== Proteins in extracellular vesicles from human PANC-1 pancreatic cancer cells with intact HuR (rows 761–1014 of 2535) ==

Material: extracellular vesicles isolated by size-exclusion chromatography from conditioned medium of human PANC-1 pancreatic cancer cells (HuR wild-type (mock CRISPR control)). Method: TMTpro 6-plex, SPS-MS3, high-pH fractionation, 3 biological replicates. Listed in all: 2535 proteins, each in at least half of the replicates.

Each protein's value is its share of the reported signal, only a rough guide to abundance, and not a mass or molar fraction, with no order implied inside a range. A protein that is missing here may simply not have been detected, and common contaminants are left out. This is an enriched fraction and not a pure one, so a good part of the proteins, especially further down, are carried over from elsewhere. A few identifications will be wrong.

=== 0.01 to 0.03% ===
* ABCC3 (ATP-binding cassette sub-family C member 3) [known location: basolateral cell membrane and basal cell membrane]
* ABI1 (Abl interactor 1) [known location: cytoplasm and nucleus]
* ABR (Active breakpoint cluster region-related protein) [known location: cell projection and dendritic spine]
* ACOT7 (Cytosolic acyl coenzyme A thioester hydrolase) [known location: cytoplasm and cytosol]
* ADAM17 (Disintegrin and metalloproteinase domain-containing protein 17) [known location: cell membrane]
* ADAM9 (Disintegrin and metalloproteinase domain-containing protein 9) [known location: cell membrane and secreted]
* AHSA1 (Activator of 90 kDa heat shock protein ATPase homolog 1) [known location: cytoplasm and cytosol]
* ALDH1L1 (Cytosolic 10-formyltetrahydrofolate dehydrogenase) [known location: cytoplasm and cytosol]
* ALDOC (Fructose-bisphosphate aldolase C)
* ANGPTL4 (Angiopoietin-related protein 4) [known location: secreted and extracellular space]
* AP2A1 (AP-2 complex subunit alpha-1) [known location: cell membrane and membrane]
* APRT (Adenine phosphoribosyltransferase) [known location: cytoplasm]
* ARCN1 (Coatomer subunit delta) [known location: cytoplasm and Golgi]
* ARL3 (ADP-ribosylation factor-like protein 3) [known location: Golgi and cytoplasm]
* ARL4C (ADP-ribosylation factor-like protein 4C) [known location: cell projection and filopodium]
* ARPC1A (Actin-related protein 2/3 complex subunit 1A) [known location: cytoplasm and cytoskeleton]
* ARPC4 (Actin-related protein 2/3 complex subunit 4) [known location: cytoplasm and cytoskeleton]
* ARPC5 (Actin-related protein 2/3 complex subunit 5) [known location: cytoplasm and cytoskeleton]
* ASNS (Asparagine synthetase [glutamine-hydrolyzing])
* ASS1 (Argininosuccinate synthase) [known location: cytoplasm and cytosol]
* ATL3 (Atlastin-3) [known location: endoplasmic reticulum]
* ATP2A2 (Sarcoplasmic/endoplasmic reticulum calcium ATPase 2) [known location: endoplasmic reticulum and sarcoplasmic reticulum membrane]
* AXL (Tyrosine-protein kinase receptor UFO) [known location: cell membrane]
* B3GNT7 (UDP-GlcNAc:betaGal beta-1,3-N-acetylglucosaminyltransferase 7) [known location: Golgi]
* BANF1 (Barrier-to-autointegration factor) [known location: nucleus and chromosome]
* BGN (Biglycan) [known location: secreted and extracellular space]
* BOLA2 (BolA-like protein 2) [known location: cytoplasm and nucleus]
* CCNYL1 (Cyclin-Y-like protein 1) [known location: cell membrane]
* CDC42BPA (Serine/threonine-protein kinase MRCK alpha) [known location: cytoplasm and cell projection]
* CDH2 (Cadherin-2) [known location: cell membrane and sarcolemma]
* CHMP5 (Charged multivesicular body protein 5) [known location: cytoplasm and cytosol]
* CHORDC1 (Cysteine and histidine-rich domain-containing protein 1)
* CIB1 (Calcium and integrin-binding protein 1) [known location: membrane and cell membrane]
* CKB (Creatine kinase B-type) [known location: cytoplasm and cytosol]
* CLIP1 (CAP-Gly domain-containing linker protein 1) [known location: cytoplasm and cytoskeleton]
* CLTB (Clathrin light chain B) [known location: cytoplasmic vesicle membrane and membrane]
* CMPK1 (UMP-CMP kinase) [known location: nucleus and cytoplasm]
* COL11A1 (Collagen alpha-1(XI) chain) [known location: secreted and extracellular space]
* COL4A1 (Collagen alpha-1(IV) chain) [known location: secreted and extracellular space]
* COL6A6 (Collagen alpha-6(VI) chain) [known location: secreted and extracellular space]
* COMP (Cartilage oligomeric matrix protein) [known location: secreted and extracellular space]
* CORO1A (Coronin-1A) [known location: cytoplasm and cytoskeleton]
* CPNE2 (Copine-2) [known location: cytoplasm and nucleus]
* CRIP2 (Cysteine-rich protein 2)
* CSDE1 (Cold shock domain-containing protein E1) [known location: cytoplasm and stress granule]
* CSTB (Cystatin-B) [known location: cytoplasm and nucleus]
* CUL5 (Cullin-5) [known location: nucleus]
* DBNL (Drebrin-like protein) [known location: cytoplasm and cytoskeleton]
* DCTN1 (Dynactin subunit 1) [known location: cytoplasm and cytoskeleton]
* DDOST (Dolichyl-diphosphooligosaccharide--protein glycosyltransferase 48 kDa subunit) [known location: endoplasmic reticulum]
* DDX19B (ATP-dependent RNA helicase DDX19B) [known location: cytoplasm and nucleus]
* DDX39B (Spliceosome RNA helicase DDX39B) [known location: nucleus and cytoplasm]
* DDX6 (Probable ATP-dependent RNA helicase DDX6) [known location: cytoplasm and p-body]
* DENND10 (DENN domain-containing protein 10) [known location: late endosome]
* DIAPH1 (Protein diaphanous homolog 1) [known location: cell membrane and cell projection]
* DNAH17 (Dynein axonemal heavy chain 17) [known location: cytoplasm and cytoskeleton]
* DNAJC13 (DnaJ homolog subfamily C member 13) [known location: early endosome and early endosome membrane]
* DNM1L (Dynamin-1-like protein) [known location: cytoplasm and cytosol]
* DPP3 (Dipeptidyl peptidase 3) [known location: cytoplasm and cytosol]
* DST (Dystonin) [known location: cytoplasm and cytoskeleton]
* DTYMK (Thymidylate kinase)
* DYNC1I2 (Cytoplasmic dynein 1 intermediate chain 2) [known location: cytoplasm and cytoskeleton]
* DYNC1LI1 (Cytoplasmic dynein 1 light intermediate chain 1) [known location: cytoplasm and chromosome]
* EEA1 (Early endosome antigen 1) [known location: cytoplasm and early endosome membrane]
* EEF1D (Elongation factor 1-delta) [known location: nucleus]
* EFHD2 (EF-hand domain-containing protein D2) [known location: membrane raft]
* EHD3 (EH domain-containing protein 3) [known location: recycling endosome membrane and cell membrane]
* EIF2S2 (Eukaryotic translation initiation factor 2 subunit 2) [known location: cytoplasm and cytosol]
* EIF3E (Eukaryotic translation initiation factor 3 subunit E) [known location: cytoplasm and nucleus]
* EIF3I (Eukaryotic translation initiation factor 3 subunit I) [known location: cytoplasm]
* EIF3K (Eukaryotic translation initiation factor 3 subunit K) [known location: nucleus and cytoplasm]
* EIF4A2 (Eukaryotic initiation factor 4A-II)
* EIF4B (Eukaryotic translation initiation factor 4B)
* EIF5 (Eukaryotic translation initiation factor 5) [known location: cytoplasm]
* EIF5B (Eukaryotic translation initiation factor 5B) [known location: cytoplasm]
* EML2 (Echinoderm microtubule-associated protein-like 2) [known location: cytoplasm and cytoskeleton]
* EMP3 (Epithelial membrane protein 3) [known location: membrane]
* ENO3 (Beta-enolase) [known location: cytoplasm]
* EPB41 (Protein 4.1) [known location: cytoplasm and cytoskeleton]
* EPN1 (Epsin-1) [known location: cytoplasm and cell membrane]
* EPS8L2 (Epidermal growth factor receptor kinase substrate 8-like protein 2) [known location: cytoplasm and cell projection]
* ESYT1 (Extended synaptotagmin-1) [known location: endoplasmic reticulum and cell membrane]
* EXOC1 (Exocyst complex component 1) [known location: midbody and midbody ring]
* EXOC5 (Exocyst complex component 5) [known location: cytoplasm and midbody]
* EXOC6 (Exocyst complex component 6) [known location: cytoplasm and perinuclear region]
* EXOC7 (Exocyst complex component 7) [known location: cytoplasm and cytosol]
* FEN1 (Flap endonuclease 1) [known location: nucleus and nucleolus]
* FGFRL1 (Fibroblast growth factor receptor-like 1) [known location: membrane]
* FHL1 (Four and a half LIM domains protein 1) [known location: cytoplasm and nucleus]
* FKBP4 (Peptidyl-prolyl cis-trans isomerase FKBP4) [known location: cytoplasm and cytosol]
* FLII (Protein flightless-1 homolog) [known location: nucleus and cytoplasm]
* GMPS (GMP synthase [glutamine-hydrolyzing]) [known location: cytoplasm and cytosol]
* GNE (Bifunctional UDP-N-acetylglucosamine 2-epimerase/N-acetylmannosamine kinase) [known location: cytoplasm and cytosol]
* GPM6A (Neuronal membrane glycoprotein M6-a) [known location: cell membrane and cell projection]
* GRB2 (Growth factor receptor-bound protein 2) [known location: nucleus and cytoplasm]
* GYG1 (Glycogenin-1) [known location: cytoplasm and nucleus]
* H2AZ1 (Histone H2A.Z) [known location: nucleus and chromosome]
* HEG1 (Protein HEG homolog 1) [known location: cell membrane and cell junction]
* HERC4 (Probable E3 ubiquitin-protein ligase HERC4) [known location: cytoplasm and cytosol]
* HGS (Hepatocyte growth factor-regulated tyrosine kinase substrate) [known location: cytoplasm and early endosome membrane]
* HM13 (Signal peptide peptidase) [known location: endoplasmic reticulum and membrane]
* HNRNPA2B1 (Heterogeneous nuclear ribonucleoproteins A2/B1) [known location: nucleus and nucleoplasm]
* HNRNPD (Heterogeneous nuclear ribonucleoprotein D0) [known location: nucleus and cytoplasm]
* HNRNPL (Heterogeneous nuclear ribonucleoprotein L) [known location: nucleus and nucleoplasm]
* HPRT1 (Hypoxanthine-guanine phosphoribosyltransferase) [known location: cytoplasm]
* HTRA1 (Serine protease HTRA1) [known location: cell membrane and secreted]
* IGF1R (Insulin-like growth factor 1 receptor) [known location: cell membrane]
* IPO5 (Importin-5) [known location: cytoplasm and nucleus]
* IPO9 (Importin-9) [known location: cytoplasm and nucleus]
* IQGAP3 (Ras GTPase-activating-like protein IQGAP3)
* ITGA2B (Integrin alpha-IIb) [known location: membrane]
* LASP1 (LIM and SH3 domain protein 1) [known location: cytoplasm and cell cortex]
* LIN7C (Protein lin-7 homolog C) [known location: cell membrane and basolateral cell membrane]
* LOXL4 (Lysyl oxidase homolog 4) [known location: secreted and extracellular space]
* LUZP1 (Leucine zipper protein 1) [known location: cytoplasm and cytoskeleton]
* LXN (Latexin) [known location: cytoplasm]
* MAP2K1 (Dual specificity mitogen-activated protein kinase kinase 1) [known location: cytoplasm and cytoskeleton]
* MARK3 (MAP/microtubule affinity-regulating kinase 3) [known location: cell membrane and cell projection]
* MASP1 (Mannan-binding lectin serine protease 1) [known location: secreted]
* MBP (Myelin basic protein) [known location: myelin membrane and nucleus]
* MCTS1 (Malignant T-cell-amplified sequence 1) [known location: cytoplasm]
* MET (Hepatocyte growth factor receptor) [known location: membrane and secreted]
* MTOR (Serine/threonine-protein kinase mTOR) [known location: lysosome and endoplasmic reticulum]
* MUC5AC (Mucin-5AC) [known location: secreted]
* MYADM (Myeloid-associated differentiation marker) [known location: membrane]
* MYO18A (Unconventional myosin-XVIIIa) [known location: Golgi and cytoplasm]
* MYO1E (Unconventional myosin-Ie) [known location: cytoplasm and cytoskeleton]
* MYO9B (Unconventional myosin-IXb) [known location: cytoplasm and cell cortex]
* NAA15 (N-alpha-acetyltransferase 15, NatA auxiliary subunit) [known location: cytoplasm and nucleus]
* NAA50 (N-alpha-acetyltransferase 50) [known location: cytoplasm and nucleus]
* NCAPD2 (Condensin complex subunit 1) [known location: nucleus and cytoplasm]
* NME2P1 (Putative nucleoside diphosphate kinase)
* NOTCH2 (Neurogenic locus notch homolog protein 2) [known location: cell membrane and nucleus]
* NUTF2 (Nuclear transport factor 2) [known location: cytoplasm and cytosol]
* OSBP (Oxysterol-binding protein 1) [known location: cytoplasm and cytosol]
* OSTF1 (Osteoclast-stimulating factor 1) [known location: cytoplasm]
* PACSIN2 (Protein kinase C and casein kinase substrate in neurons protein 2) [known location: cytoplasm and cytoskeleton]
* PACSIN3 (Protein kinase C and casein kinase substrate in neurons protein 3) [known location: cytoplasm and cell membrane]
* PARP1 (Poly [ADP-ribose] polymerase 1) [known location: chromosome and nucleus]
* PARP4 (Protein mono-ADP-ribosyltransferase PARP4) [known location: cytoplasm and nucleus]
* PCBP1 (Poly(rC)-binding protein 1) [known location: nucleus and cytoplasm]
* PDIA6 (Protein disulfide-isomerase A6) [known location: endoplasmic reticulum and cell membrane]
* PDLIM1 (PDZ and LIM domain protein 1) [known location: cytoplasm and cytoskeleton]
* PFDN2 (Prefoldin subunit 2) [known location: nucleus and cytoplasm]
* PFKM (ATP-dependent 6-phosphofructokinase, muscle type) [known location: cytoplasm]
* PHLDA2 (Pleckstrin homology-like domain family A member 2) [known location: cytoplasm and membrane]
* PIP4K2C (Phosphatidylinositol 5-phosphate 4-kinase type-2 gamma) [known location: endoplasmic reticulum and cytoplasm]
* PITPNB (Phosphatidylinositol transfer protein beta isoform) [known location: Golgi and endoplasmic reticulum]
* PKN2 (Serine/threonine-protein kinase N2) [known location: cytoplasm and nucleus]
* PKP3 (Plakophilin-3) [known location: nucleus and cell junction]
* PLEKHB2 (Pleckstrin homology domain-containing family B member 2) [known location: recycling endosome membrane]
* PLIN3 (Perilipin-3) [known location: lipid droplet and endosome membrane]
* PPFIBP1 (Liprin-beta-1) [known location: cytoplasm and cell cortex]
* PPIB (Peptidyl-prolyl cis-trans isomerase B) [known location: virion and endoplasmic reticulum]
* PPIH (Peptidyl-prolyl cis-trans isomerase H) [known location: nucleus and cytoplasm]
* PPL (Periplakin) [known location: cell junction and desmosome]
* PPP1CA (Serine/threonine-protein phosphatase PP1-alpha catalytic subunit) [known location: cytoplasm and nucleus]
* PPP1R14A (Protein phosphatase 1 regulatory subunit 14A) [known location: cytoplasm]
* PPP3CA (Protein phosphatase 3 catalytic subunit alpha) [known location: cytoplasm and cell membrane]
* PPP3R1 (Calcineurin subunit B type 1) [known location: cytoplasm and cytosol]
* PPP6C (Serine/threonine-protein phosphatase 6 catalytic subunit) [known location: mitochondrion and cytoplasm]
* PRKAA1 (5'-AMP-activated protein kinase catalytic subunit alpha-1) [known location: cytoplasm and nucleus]
* PRKAR1A (cAMP-dependent protein kinase type I-alpha regulatory subunit) [known location: cell membrane]
* PRKCSH (Glucosidase 2 subunit beta) [known location: endoplasmic reticulum]
* PRMT1 (Protein arginine N-methyltransferase 1) [known location: nucleus and nucleoplasm]
* PRMT5 (Protein arginine N-methyltransferase 5) [known location: cytoplasm and nucleus]
* PRPF8 (Pre-mRNA-processing-splicing factor 8) [known location: nucleus]
* PSAT1 (Phosphoserine aminotransferase)
* PSMA4 (Proteasome subunit alpha type-4) [known location: cytoplasm and nucleus]
* PSMA5 (Proteasome subunit alpha type-5) [known location: cytoplasm and nucleus]
* PSMA6 (Proteasome subunit alpha type-6) [known location: cytoplasm and nucleus]
* PSMD14 (26S proteasome non-ATPase regulatory subunit 14)
* PSMD6 (26S proteasome non-ATPase regulatory subunit 6)
* PSMD8 (26S proteasome non-ATPase regulatory subunit 8)
* PSME1 (Proteasome activator complex subunit 1)
* QARS1 (Glutamine--tRNA ligase) [known location: cytoplasm and cytosol]
* RAB32 (Ras-related protein Rab-32) [known location: mitochondrion and cytoplasmic vesicle]
* RAB5A (Ras-related protein Rab-5A) [known location: cell membrane and early endosome membrane]
* RANGAP1 (Ran GTPase-activating protein 1) [known location: cytoplasm and nucleus]
* RASAL2 (Ras GTPase-activating protein nGAP)
* RELA (Transcription factor p65) [known location: nucleus and cytoplasm]
* RGS20 (Regulator of G-protein signaling 20) [known location: membrane and nucleus]
* RHBDF2 (Inactive rhomboid protein 2) [known location: endoplasmic reticulum and cell membrane]
* RHPN2 (Rhophilin-2) [known location: cytoplasm and perinuclear region]
* RPL12 (Large ribosomal subunit protein uL11) [known location: cytoplasm]
* RPL13 (Large ribosomal subunit protein eL13) [known location: cytoplasm]
* RPL14 (Large ribosomal subunit protein eL14) [known location: cytoplasm]
* RPL18 (Large ribosomal subunit protein eL18) [known location: cytoplasm and cytosol]
* RPL19 (Large ribosomal subunit protein eL19) [known location: cytoplasm]
* RPL24 (Large ribosomal subunit protein eL24) [known location: cytoplasm]
* RPL35 (Large ribosomal subunit protein uL29) [known location: cytoplasm]
* RPL9 (Large ribosomal subunit protein uL6) [known location: cytoplasm]
* RPS15A (Small ribosomal subunit protein uS8) [known location: cytoplasm and nucleus]
* RPS5 (Small ribosomal subunit protein uS7) [known location: cytoplasm and nucleus]
* RPS8 (Small ribosomal subunit protein eS8) [known location: cytoplasm and membrane]
* SCAMP2 (Secretory carrier-associated membrane protein 2) [known location: Golgi and recycling endosome membrane]
* SCAMP3 (Secretory carrier-associated membrane protein 3) [known location: membrane]
* SDC2 (Syndecan-2) [known location: membrane]
* SEC31A (Protein transport protein Sec31A) [known location: cytoplasm and cytoplasmic vesicle]
* SERBP1 (SERPINE1 mRNA-binding protein 1) [known location: cytoplasm and nucleus]
* SERINC3 (Serine incorporator 3) [known location: cell membrane and Golgi]
* SERPINH1 (Serpin H1) [known location: endoplasmic reticulum]
* SH3BGRL (Adapter SH3BGRL) [known location: cytoplasm and cytosol]
* SH3GL1 (Endophilin-A2) [known location: cytoplasm and early endosome membrane]
* SLC20A1 (Sodium-dependent phosphate transporter 1) [known location: cell membrane]
* SLC25A5 (ADP/ATP translocase 2) [known location: mitochondrion and membrane]
* SLC39A6 (Zinc transporter ZIP6) [known location: cell membrane and cell projection]
* SLC44A2 (Choline transporter-like protein 2) [known location: cell membrane and mitochondrion]
* SLC5A6 (Sodium-dependent multivitamin transporter) [known location: cell membrane and apical cell membrane]
* SLIT3 (Slit homolog 3 protein) [known location: secreted]
* SLK (STE20-like serine/threonine-protein kinase) [known location: cytoplasm]
* SNRNP200 (U5 small nuclear ribonucleoprotein 200 kDa helicase) [known location: nucleus]
* SNX1 (Sorting nexin-1) [known location: endosome membrane and Golgi]
* SNX12 (Sorting nexin-12) [known location: membrane]
* SNX9 (Sorting nexin-9) [known location: cytoplasmic vesicle membrane and cell membrane]
* SPAG9 (C-Jun-amino-terminal kinase-interacting protein 4) [known location: cytoplasm and perinuclear region]
* SPINT2 (Kunitz-type protease inhibitor 2) [known location: cell membrane and cytoplasm]
* SPR (Sepiapterin reductase) [known location: cytoplasm]
* SRM (Spermidine synthase)
* STK10 (Serine/threonine-protein kinase 10) [known location: cell membrane]
* STK38 (Serine/threonine-protein kinase 38) [known location: nucleus and cytoplasm]
* STRAP (Serine-threonine kinase receptor-associated protein) [known location: cytoplasm and nucleus]
* STX3 (Syntaxin-3) [known location: apical cell membrane and nucleus]
* SUSD2 (Sushi domain-containing protein 2) [known location: cell membrane]
* SVEP1 (Sushi, von Willebrand factor type A, EGF and pentraxin domain-containing protein 1) [known location: secreted and nucleus]
* TAOK3 (Serine/threonine-protein kinase TAO3) [known location: cytoplasm and cell membrane]
* TBC1D10A (TBC1 domain family member 10A) [known location: cell projection and microvillus]
* TBC1D10B (TBC1 domain family member 10B) [known location: cytoplasm and cell membrane]
* TBCA (Tubulin-specific chaperone A) [known location: cytoplasm and cytoskeleton]
* TBCB (Tubulin-folding cofactor B) [known location: cytoplasm and cytoskeleton]
* TFG (Protein TFG) [known location: endoplasmic reticulum]
* TG (Thyroglobulin) [known location: secreted]
* TGOLN2 (Trans-Golgi network integral membrane protein 2) [known location: cell membrane and Golgi]
* TMEM237 (Transmembrane protein 237) [known location: membrane and cell projection]
* TMEM30A (Cell cycle control protein 50A) [known location: membrane and cell membrane]
* TNPO1 (Transportin-1) [known location: cytoplasm and nucleus]
* TOLLIP (Toll-interacting protein) [known location: cytoplasm and endosome]
* TPP2 (Tripeptidyl-peptidase 2) [known location: cytoplasm and nucleus]
* TUBB1 (Tubulin beta-1 chain) [known location: cytoplasm and cytoskeleton]
* TUBB3 (Tubulin beta-3 chain) [known location: cytoplasm and cytoskeleton]
* UBE2L3 (Ubiquitin-conjugating enzyme E2 L3) [known location: nucleus and cytoplasm]
* UBE2M (NEDD8-conjugating enzyme Ubc12)
* UEVLD (Ubiquitin-conjugating enzyme E2 variant 3)
* UGP2 (UTP--glucose-1-phosphate uridylyltransferase) [known location: cytoplasm]
* UNC45A (Protein unc-45 homolog A) [known location: cytoplasm and perinuclear region]
* UPP1 (Uridine phosphorylase 1)
* USP14 (Ubiquitin carboxyl-terminal hydrolase 14) [known location: cytoplasm and cell membrane]
* VAMP3 (Vesicle-associated membrane protein 3) [known location: early endosome membrane and recycling endosome membrane]
* VBP1 (Prefoldin subunit 3) [known location: cytoplasm and nucleus]
* VPS29 (Vacuolar protein sorting-associated protein 29) [known location: cytoplasm and membrane]
* VPS4A (Vacuolar protein sorting-associated protein 4A) [known location: late endosome membrane and midbody]
* VTA1 (Vacuolar protein sorting-associated protein VTA1 homolog) [known location: cytoplasm and endosome membrane]
* WARS1 (Tryptophan--tRNA ligase, cytoplasmic) [known location: cytoplasm]
* XPNPEP1 (Xaa-Pro aminopeptidase 1) [known location: cytoplasm and cytosol]